Title: Akkermansia muciniphila floA Flotillin-like protein FloA [B2UQ16]

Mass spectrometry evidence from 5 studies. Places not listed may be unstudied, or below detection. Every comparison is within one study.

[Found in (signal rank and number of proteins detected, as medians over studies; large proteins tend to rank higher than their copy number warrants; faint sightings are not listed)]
cultured cells; rank 200 of 1400 (4 studies, 88 to 220)
feces (Mus musculus with Bacteroides caecimuris with Akkermansia muciniphila); rank 2200 of 3900 (1 study)

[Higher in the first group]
added Akkermansia muciniphila vs Bacteroides caecimuris alone, in Hsp60-deleted mice — feces of gnotobiotic mice colonized with Bacteroides caecimuris — quantified only in Hsp60 deletion, +Akkermansia (n=6)